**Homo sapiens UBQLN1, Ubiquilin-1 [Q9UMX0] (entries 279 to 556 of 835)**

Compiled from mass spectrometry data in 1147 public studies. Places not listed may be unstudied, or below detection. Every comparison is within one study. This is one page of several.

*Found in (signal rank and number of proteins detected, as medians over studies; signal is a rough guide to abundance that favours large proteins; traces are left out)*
- MCF-7 cells [rank 1200 of 4600 (31 studies, middle half 770 to 2100)]
- H226 cells [rank 1000 of 3100 (1 study)]
- motor cortex [rank 1000 of 3000 (1 study)]
- NCI-H23 cells [rank 1400 of 6100 (2 studies, 740 to 2100)]
- peripheral blood AML blasts [rank 1400 of 5500 (1 study)]
- embryonic stem cells [rank 1600 of 7100 (6 studies, 490 to 3000)]
- CD34+ bone marrow cells [rank 1200 of 4100 (1 study)]
- ALL-SIL cells [rank 1100 of 3300 (1 study)]
- A549-hACE2 cells (Homo sapiens with Severe acute respiratory syndrome coronavirus 2) [rank 1500 of 6700 (1 study)]
- MOLT-16 cells [rank 1100 of 3400 (1 study)]
- DKFZ-BT66 cells [rank 1400 of 5700 (1 study)]
- glioblastoma tumor [rank 1000 of 3100 (1 study)]
- cancer cell lines [rank 1600 of 6900 (2 studies, 1100 to 2100)]
- bile duct [rank 1300 of 4600 (1 study)]
- glioblastoma stem cells [rank 1000 of 2900 (2 studies, 820 to 1200)]
- HSB-2 cells [rank 1100 of 3300 (1 study)]
- HUVEC-CS cells [rank 1500 of 5900 (1 study)]
- MRC-5 cells [rank 1300 of 4700 (2 studies, 1200 to 1400)]
- cerebral cortex [rank 1400 of 5500 (5 studies, 380 to 2700)]
- pancreas [rank 1300 of 4400 (4 studies, 1100 to 2200)]
- middle temporal gyrus [rank 1100 of 3200 (1 study)]
- hippocampus [rank 1200 of 4200 (3 studies, 1200 to 2400)]
- SF188 cells [rank 1000 of 2800 (1 study)]
- 786-O cells [rank 890 of 2200 (1 study)]
- HEL92.1.7 cells [rank 1500 of 5800 (1 study)]
- Huh-7 Lunet cells [rank 1000 of 2700 (1 study)]
- H4 neuroglioma cells [rank 1100 of 3500 (1 study)]
- K562 cells [rank 1600 of 6500 (18 studies, middle half 1200 to 2100)]
- H460 cells [rank 1300 of 4800 (2 studies, 520 to 2100)]
- Calu-3 cells (Homo sapiens with Severe acute respiratory syndrome coronavirus 2) [rank 1700 of 7400 (4 studies, 1100 to 4200)]
- peripheral blood mononuclear cells [rank 1500 of 6100 (4 studies, 1200 to 1900)]
- HL-60 cells [rank 1200 of 3900 (4 studies, 740 to 1800)]
- HAP1 cells [rank 1600 of 7000 (11 studies, middle half 1100 to 2100)]
- Burkitt lymphoma tumor [rank 1400 of 4900 (1 study)]
- SW480 cells [rank 1600 of 6800 (6 studies, 720 to 4100)]
- lung endothelial cells [rank 1800 of 8500 (1 study)]
- PEER cells [rank 1100 of 3400 (1 study)]
- CD8+ T cells [rank 1000 of 2600 (3 studies, 420 to 1200)]
- SK-OV-3 cells [rank 1200 of 3900 (4 studies, 230 to 2900)]
- T24 cells [rank 1300 of 4400 (4 studies, 800 to 2500)]
- JSQ-3 cells [rank 1100 of 3300 (1 study)]
- HPAF-II cells [rank 1200 of 3800 (2 studies, 1100 to 1300)]
- LNCaP cells [rank 1500 of 6000 (7 studies, 750 to 2600)]
- liver endothelial cells [rank 1800 of 8400 (1 study)]
- kidney endothelial cells [rank 1800 of 8500 (1 study)]
- HUVEC [rank 1500 of 6000 (7 studies, 320 to 2900)]
- HPDE cells [rank 990 of 2500 (1 study)]
- RD cells [rank 1700 of 7700 (2 studies, 1600 to 1900)]
- peripheral blood leukocytes [rank 1300 of 4100 (1 study)]
- podocytes [rank 980 of 2400 (1 study)]
- monocyte-derived macrophages [rank 1400 of 5000 (8 studies, middle half 1200 to 1600)]
- iPSC-derived cardiomyocyte differentiation culture [rank 1300 of 4400 (1 study)]
- PLB-985 cells [rank 1500 of 5900 (1 study)]
- lung tumor [rank 1300 of 4100 (4 studies, 1100 to 1900)]
- NCI-H1975 cells [rank 1500 of 5500 (2 studies)]
- SUIT-2 cells [rank 950 of 2300 (2 studies, 950 to 960)]
- dermal fibroblasts [rank 1500 of 5700 (9 studies, middle half 940 to 2600)]
- MelJuSo cells [rank 1400 of 5000 (2 studies, 980 to 1900)]
- Capan-2 cells [rank 980 of 2400 (3 studies, 840 to 1500)]
- endothelial colony forming cells [rank 1800 of 8300 (1 study)]
- AML blasts [rank 1400 of 5000 (1 study)]
- microglia [rank 1700 of 7200 (1 study)]
- SaOS-2 cells [rank 1500 of 5400 (2 studies, 1400 to 1500)]
- iPSC-derived midbrain dopaminergic neurons [rank 1700 of 6800 (2 studies, 1600 to 1700)]
- brain microvascular endothelial cells [rank 1400 of 4900 (5 studies, 1200 to 2200)]
- KG-1 cells [rank 1600 of 6000 (1 study)]
- GP2d cells [rank 1600 of 6200 (1 study)]
- brainstem organoids [rank 1100 of 3000 (1 study)]
- U937 cells [rank 1400 of 4900 (5 studies, 950 to 4500)]
- activated CD4+ T cells [rank 1200 of 3400 (1 study)]
- P12-ICHIKAWA cells [rank 1200 of 3300 (1 study)]
- NB4 cells [rank 1400 of 4900 (2 studies, 1400 to 1500)]
- OECM-1 cells [rank 1700 of 6700 (1 study)]
- BT12 cells [rank 990 of 2400 (1 study)]
- thyroid gland [rank 1100 of 2800 (2 studies, 900 to 1300)]
- A375 cells [rank 1600 of 5800 (15 studies, middle half 910 to 2200)]
- BT40 cells [rank 1400 of 4600 (1 study)]
- T cells [rank 1100 of 3000 (5 studies, 670 to 1900)]
- neural stem cell spheroids [rank 1100 of 2600 (1 study)]
- D283 Med cells [rank 2000 of 9600 (1 study)]
- Caki-1 cells [rank 1100 of 2800 (2 studies, 1000 to 1200)]
- organotypic epidermis [rank 1700 of 6700 (1 study)]
- SW1990 cells [rank 1700 of 7000 (1 study)]
- cytotrophoblast progenitor cells [rank 1100 of 2900 (1 study)]
- leukemic stem/progenitor cells [rank 1800 of 7800 (1 study)]
- LM2 cells [rank 1800 of 7400 (1 study)]
- endothelial cells [rank 1100 of 2700 (2 studies, 680 to 1500)]
- HFF-1 cells (Homo sapiens with Human betaherpesvirus 5) [rank 1500 of 5100 (1 study)]
- low-grade serous ovarian carcinoma cell lines [rank 1600 of 5500 (1 study)]
- esophageal epithelium [rank 1000 of 2500 (1 study)]
- iPS cells [rank 1300 of 3800 (4 studies, 1100 to 2000)]
- Flp-In 293 cells [rank 1800 of 7700 (1 study)]
- HT-29 cells [rank 1800 of 7500 (5 studies, 1200 to 4500)]
- HPAC cells [rank 1000 of 2400 (3 studies, 780 to 1300)]
- HMy2.C1R cells [rank 1900 of 7700 (1 study)]
- KMS-34 cells [rank 1400 of 4700 (1 study)]
- MV4-11 cells [rank 1700 of 6700 (5 studies, 330 to 1900)]
- SCC61 cells [rank 1200 of 3300 (1 study)]
- left atrium [rank 1500 of 5300 (1 study)]
- cardiac endothelial cells [rank 2000 of 8400 (1 study)]
- femoral artery [rank 1300 of 3600 (1 study)]
- pancreatic β-like cell spheroids [rank 1000 of 2400 (1 study)]
- blood outgrowth endothelial cells [rank 2000 of 8300 (1 study)]
- UPMM3 cells [rank 1200 of 3200 (1 study)]
- cortical plate [rank 1100 of 2600 (1 study)]
- blood serum [rank 780 of 1300 (1 study)]
- oocytes [rank 940 of 1900 (1 study)]
- HepG2 cells [rank 1700 of 6400 (18 studies, middle half 1000 to 2300)]
- adipose-derived stem cells [rank 1200 of 3100 (1 study)]
- SD-1 cells [rank 1600 of 5700 (1 study)]
- astrocytes [rank 1400 of 4000 (3 studies, 1200 to 3400)]
- Kasumi-1 cells [rank 1500 of 4500 (3 studies, 1200 to 2100)]
- hTERT RPE-1 cells [rank 1800 of 7100 (3 studies, 1200 to 2300)]
- H1792 cells [rank 1200 of 2900 (1 study)]
- breast tumor [rank 1400 of 3900 (6 studies, 890 to 3000)]
- OV231 cells [rank 1900 of 7200 (1 study)]
- parietal cortex [rank 1300 of 3700 (1 study)]
- SCC13 cells [rank 1500 of 4400 (1 study)]
- tumor pericytes [rank 1700 of 5600 (1 study)]
- SET-2 cells [rank 1700 of 5900 (1 study)]
- HSC-6 cells [rank 1300 of 3200 (1 study)]
- liver [rank 1500 of 4800 (16 studies, middle half 1300 to 2200)]
- skin organoid epidermis [rank 1900 of 7100 (1 study)]
- naive B cells [rank 1300 of 3300 (2 studies, 1200 to 1300)]
- lentoid bodies [rank 2100 of 8700 (1 study)]
- cerebral organoids [rank 1600 of 5400 (9 studies, middle half 840 to 2100)]
- CD4+ T cells [rank 2000 of 7700 (3 studies, 920 to 3300)]
- mobilized peripheral blood CD34+ cells [rank 2000 of 8300 (1 study)]
- intestinal organoid monolayers (Homo sapiens with microbial community) [rank 1800 of 6300 (1 study)]
- THP-1 cells [rank 1600 of 5000 (14 studies, middle half 950 to 1900)]
- Merkel cell carcinoma xenograft tumor (Homo sapiens with Mus musculus) [rank 2300 of 11000 (1 study)]
- AC16 cells (Homo sapiens with Severe acute respiratory syndrome coronavirus 2) [rank 1500 of 4400 (1 study)]
- KG-1a cells [rank 1700 of 6000 (1 study)]
- iPSC-derived macrophages [rank 1600 of 5300 (3 studies, 1600 to 2900)]
- bone marrow mesenchymal stromal cells [rank 1600 of 4800 (2 studies, 940 to 2200)]
- mature monocyte-derived dendritic cells (Homo sapiens with human herpesvirus 1) [rank 1400 of 3800 (1 study)]
- induced regulatory T cells [rank 1300 of 3500 (1 study)]
- urothelial tumor cells [rank 1400 of 3700 (1 study)]
- Mast97 cells [rank 2100 of 8700 (1 study)]
- placenta [rank 1100 of 2500 (1 study)]
- brain organoids (Homo sapiens with Oropouche virus) [rank 1600 of 5200 (1 study)]
- colon submucosa/wall [rank 1200 of 3000 (1 study)]
- platelets [rank 1300 of 3100 (3 studies, 800 to 1700)]
- adrenal gland [rank 1800 of 6300 (3 studies, 710 to 2000)]
- MAST109 cells [rank 2100 of 8700 (1 study)]
- HT-1080 cells [rank 1600 of 5000 (5 studies, 760 to 3700)]
- mature monocyte-derived dendritic cells [rank 1400 of 3800 (1 study)]
- neutrophils [rank 1300 of 3200 (3 studies, 1200 to 1500)]
- occipital cortex [rank 1400 of 3800 (1 study)]
- mature monocyte-derived dendritic cells (Homo sapiens with human herpesvirus 2) [rank 1400 of 3800 (1 study)]
- bone marrow plasma cells [rank 1600 of 4900 (2 studies, 1500 to 1700)]
- cortical organoids [rank 1600 of 4800 (3 studies, 860 to 1700)]
- prefrontal cortex [rank 1600 of 5100 (2 studies, 880 to 2400)]
- UPMM2 cells [rank 1300 of 3000 (1 study)]
- pancreatic stellate cells [rank 1500 of 4200 (1 study)]
- LNCaP AI cells [rank 1900 of 6700 (1 study)]
- iPSC-derived retinal pigment epithelium [rank 2000 of 7600 (1 study)]
- TT cells [rank 2100 of 8100 (1 study)]
- DU145 cells [rank 1800 of 6200 (2 studies, 1300 to 2400)]
- CFPAC-1 cells [rank 1100 of 2200 (2 studies, 990 to 1200)]
- Caki-2 cells [rank 1300 of 3300 (1 study)]
- UPMD2 cells [rank 1300 of 3200 (1 study)]
- SiHa cells (Homo sapiens with Human papillomavirus type 16) [rank 1500 of 3900 (1 study)]
- foreskin fibroblasts [rank 1300 of 3000 (3 studies, 1000 to 3700)]
- vertebra [rank 1800 of 5700 (1 study)]
- HEK293T cells (Homo sapiens with Severe acute respiratory syndrome coronavirus 2) [rank 1700 of 5200 (1 study)]
- PL-21 cells [rank 1800 of 5700 (1 study)]
- BJ fibroblasts [rank 1200 of 2500 (1 study)]
- monocyte-derived mature dendritic cells [rank 1500 of 3900 (1 study)]
- KCNR cells [rank 2200 of 8700 (1 study)]
- placental villi [rank 1300 of 3200 (1 study)]
- frontal cortex [rank 1500 of 3900 (4 studies, 780 to 2000)]
- lung [rank 1400 of 3400 (5 studies, 1200 to 2300)]
- mammary xenograft tumor (Homo sapiens with Mus musculus) [rank 2100 of 8100 (1 study)]
- HMC3 cells [rank 2100 of 8100 (2 studies, 810 to 3500)]
- epidermal keratinocytes [rank 1200 of 2600 (2 studies, 670 to 1700)]
- dentate gyrus [rank 1700 of 4900 (1 study)]
- pancreatic tumor epithelium [rank 1300 of 3200 (1 study)]
- ERα-CALUX cells [rank 1600 of 4700 (1 study)]
- monocyte-derived mature dendritic cells (Homo sapiens with Human alphaherpesvirus 1) [rank 1500 of 3900 (1 study)]
- transplanted colon organoids [rank 1600 of 4700 (1 study)]
- skeletal muscle myotubes [rank 1400 of 3400 (2 studies, 1100 to 1800)]
- blood platelets [rank 1400 of 3200 (3 studies, 1100 to 1800)]
- SUM159PT cells [rank 1800 of 5500 (5 studies, 440 to 2600)]
- placental villi (Homo sapiens with Zika virus) [rank 1400 of 3200 (1 study)]
- C1R cells [rank 1100 of 2200 (1 study)]
- aortic endothelial cells [rank 1900 of 6100 (2 studies, 1800 to 2000)]
- monocyte-derived mature dendritic cells (Homo sapiens with Human alphaherpesvirus 2) [rank 1500 of 3900 (1 study)]
- exocrine pancreas [rank 1900 of 5800 (2 studies, 1100 to 2600)]
- MDA-MB-468 cells [rank 1800 of 5600 (5 studies, 780 to 2600)]
- MEG-01 cells [rank 2100 of 7300 (2 studies, 1900 to 2300)]
- left ventricle [rank 1700 of 4700 (4 studies, 1600 to 1900)]
- cardiac organoids [rank 1800 of 5200 (2 studies, 1000 to 2500)]
- SK-HEP-1 cells [rank 1500 of 3600 (1 study)]
- pluripotent stem cell-derived neurons [rank 1600 of 4100 (1 study)]
- THP-1 cells (Homo sapiens with Mycobacterium marinum) [rank 1400 of 3100 (1 study)]
- ventricular zone [rank 1300 of 2600 (1 study)]
- skin-derived mast cells [rank 1600 of 4100 (1 study)]
- TEX cells [rank 2000 of 6800 (1 study)]
- hepatocyte spheroids [rank 1400 of 3200 (3 studies, 1400 to 1700)]
- mitral valve [rank 1400 of 3000 (1 study)]
- RPTEC/TERT1 cells [rank 1400 of 3300 (2 studies, 1200 to 1700)]
- SGBS preadipocytes [rank 1300 of 2600 (1 study)]
- SKM-1 cells [rank 2000 of 6000 (1 study)]
- T47D cells [rank 1600 of 3800 (7 studies, 650 to 4500)]
- NCI-H838 cells [rank 1400 of 3100 (1 study)]
- BT-474 cells [rank 2000 of 6100 (3 studies, 1700 to 2600)]
- hepatocytes [rank 1500 of 3500 (7 studies, 1200 to 1900)]
- pancreatic cancer cell lines [rank 1500 of 3500 (1 study)]
- A375R cells [rank 1900 of 5600 (1 study)]
- white matter [rank 1800 of 4700 (2 studies, 820 to 2700)]
- melanoma cells [rank 2000 of 6100 (2 studies, 1800 to 2300)]
- medulloblastoma [rank 2300 of 7700 (2 studies, 2000 to 2500)]
- ARPE-19 cells [rank 2100 of 6600 (2 studies, 1700 to 2500)]
- iPSC-derived neurons [rank 2200 of 6900 (5 studies, 840 to 5500)]
- neural progenitor cells [rank 2100 of 6500 (4 studies, 680 to 2600)]
- granulosa cells [rank 1500 of 3400 (3 studies, 1100 to 2000)]
- blood neutrophils [rank 1700 of 4100 (5 studies, 1200 to 3200)]
- PSN1 cells [rank 2500 of 8900 (1 study)]
- tumor interstitial fluid [rank 1300 of 2200 (1 study)]
- A549 cells (Homo sapiens with Human adenovirus C serotype 5) [rank 2000 of 5600 (1 study)]
- skeletal muscle [rank 1300 of 2600 (6 studies, 920 to 2600)]
- ileum [rank 1600 of 3500 (1 study)]
- trigeminal ganglion [rank 1300 of 2300 (1 study)]
- T-REx-293 cells [rank 2200 of 7100 (2 studies, 690 to 3800)]
- H441 cells [rank 2400 of 7700 (2 studies, 1400 to 3300)]
- urinary bladder [rank 1800 of 4600 (1 study)]
- mesangial cells [rank 2200 of 6800 (1 study)]
- adipocytes [rank 1600 of 3700 (2 studies, 1300 to 2000)]
- monocytes [rank 1600 of 3400 (2 studies, 1200 to 2000)]
- iPSC-derived podocytes [rank 1600 of 3400 (1 study)]
- SCC-25 cells [rank 1500 of 3300 (1 study)]
- CuFi-5 cells [rank 1600 of 3700 (1 study)]
- cancer-associated fibroblasts [rank 2200 of 6700 (2 studies, 2000 to 2400)]
- myocardium [rank 1400 of 2800 (1 study)]
- high-grade glioma [rank 1600 of 3500 (2 studies, 1000 to 2100)]
- temporal lobe [rank 1700 of 3800 (1 study)]
- right atrial appendage [rank 1700 of 3900 (1 study)]
- OCI-Ly1 cells [rank 2400 of 7900 (1 study)]
- SW620 cells [rank 1900 of 5000 (4 studies, 970 to 4100)]
- skin [rank 1600 of 3600 (8 studies, middle half 1400 to 2100)]
- SW1463 cells [rank 2500 of 8600 (1 study)]
- colorectal tumor [rank 1700 of 4000 (5 studies, 1100 to 2700)]
- Huh7 cells (Homo sapiens with Severe acute respiratory syndrome coronavirus 2) [rank 2100 of 5900 (2 studies, 1000 to 3200)]
- skeletal muscle fibers [rank 1200 of 2000 (3 studies, 1000 to 1300)]
- telencephalic organoids [rank 2100 of 5900 (1 study)]
- RH36 cells [rank 1800 of 4300 (1 study)]
- AGS cells [rank 2000 of 5300 (3 studies, 1000 to 2500)]
- endometrium [rank 1800 of 4000 (1 study)]
- NALM-6 cells [rank 2500 of 8100 (1 study)]
- MCF7-TR cells [rank 1600 of 3100 (1 study)]
- cardiac fibroblasts [rank 1800 of 3900 (1 study)]
- monocyte-derived dendritic cells [rank 1300 of 2100 (1 study)]
- medulloblastoma tumor [rank 2600 of 8300 (1 study)]
- colon mucosa [rank 1800 of 4200 (3 studies, 1600 to 2200)]
- olfactory bulb [rank 1500 of 2700 (1 study)]
- urothelial tumoroids [rank 1700 of 3800 (1 study)]
- choroid plexus organoids [rank 2200 of 6300 (1 study)]
- dermal microvascular endothelial cells [rank 2300 of 6700 (2 studies, 900 to 3700)]
- NB1 cells [rank 2600 of 8300 (2 studies, 1800 to 3400)]
- kidney tubular epithelial cells [rank 2700 of 9200 (1 study)]
- IMR-90 cells [rank 2500 of 7500 (1 study)]
- NCI-H292 cells [rank 1300 of 2000 (1 study)]
- amniotic fluid cells [rank 1500 of 2700 (1 study)]
- iPSC-derived cardiac cells [rank 2400 of 6800 (1 study)]
- breast [rank 2300 of 6600 (2 studies, 1500 to 3100)]
- kidney cortex [rank 1600 of 3100 (1 study)]
- colorectal cancer organoids [rank 2300 of 6300 (2 studies, 1400 to 3200)]
- tear fluid [rank 1600 of 3100 (3 studies, 1200 to 2200)]
- luminal progenitor cells [rank 2200 of 5800 (1 study)]
- gingival crevicular fluid (Homo sapiens with microbial community) [rank 1400 of 2500 (1 study)]
- pancreatic duct-like organoids [rank 2100 of 5200 (2 studies, 2000 to 2100)]
- pelvis bone marrow [rank 2100 of 5500 (1 study)]
- lung microvascular endothelial cells [rank 2000 of 4600 (1 study)]
- SeAx cells [rank 1700 of 3500 (1 study)]
- adipose tissue mast cells [rank 1600 of 3000 (1 study)]
- A673 cells [rank 2300 of 6300 (1 study)]
- ME-1 cells [rank 2200 of 5800 (1 study)]